## Rattus norvegicus MGC95210 (Hypothetical LOC287798)

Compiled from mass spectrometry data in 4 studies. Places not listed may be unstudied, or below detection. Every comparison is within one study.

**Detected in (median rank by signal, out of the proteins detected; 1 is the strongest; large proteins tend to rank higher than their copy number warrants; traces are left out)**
  spermatids | #670 of 4200 (1 study)
  spermatocytes | #890 of 4300 (1 study)
  testis | #2300 of 5600 (1 study)
  neurointermediate lobe of pituitary | #4300 of 7800 (1 study)
  heart | #4500 of 6700 (1 study)

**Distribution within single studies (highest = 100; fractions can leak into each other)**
  testis 100, kidney 3

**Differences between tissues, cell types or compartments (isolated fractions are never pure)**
  Rattus norvegicus; testis vs kidney: 29× higher (n=4)